# NOP12, Nucleolar protein 12, Candida albicans

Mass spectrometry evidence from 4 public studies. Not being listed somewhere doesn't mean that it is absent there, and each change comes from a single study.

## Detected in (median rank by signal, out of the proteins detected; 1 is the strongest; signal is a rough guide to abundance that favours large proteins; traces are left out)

cultured cells	no. 1100 of 3600 (3 studies, 910 to 1700)
bone marrow-derived macrophages (Mus musculus with Candida albicans)	no. 5900 of 9300 (1 study)

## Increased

Candida albicans SC5314 cells; Spider medium vs YNB minimal medium: 2x (n=4)